== OCA2 (P protein), Homo sapiens ==

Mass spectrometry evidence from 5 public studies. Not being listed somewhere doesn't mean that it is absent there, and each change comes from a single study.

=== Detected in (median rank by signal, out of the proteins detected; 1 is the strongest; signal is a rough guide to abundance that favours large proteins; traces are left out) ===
K029A cells: no. 2200 of 6600 (1 study)
SK-MEL-28 cells: no. 7500 of 11000 (1 study)

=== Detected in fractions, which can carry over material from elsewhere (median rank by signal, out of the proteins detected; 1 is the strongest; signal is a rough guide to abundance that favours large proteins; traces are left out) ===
IGR37 cells, insoluble secretome fraction: no. 69 of 420 (1 study)

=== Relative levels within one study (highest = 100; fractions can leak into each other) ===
SK-MEL-3 cells 100, G-361 cells 36, SH-4 cells 1

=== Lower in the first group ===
chronic BRAF-inhibitor resistant vs parental, both DMSO-treated, in human K029A melanoma cells: 37× (n=3)
48 h after enzymatic dissociation vs undissociated monolayer, in human induced pluripotent stem cell-derived retinal pigment epithelium monolayers: 2× (n=3)